**Dipeptidyl peptidase 3 (NCU02701), Neurospora crassa**

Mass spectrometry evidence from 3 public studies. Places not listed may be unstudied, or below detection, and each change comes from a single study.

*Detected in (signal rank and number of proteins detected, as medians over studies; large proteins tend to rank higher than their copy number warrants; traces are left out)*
conidia	no. 180 of 3600 (1 study)
mycelium	no. 300 of 3600 (1 study)
cultured cells	no. 580 of 3200 (2 studies, 270 to 880)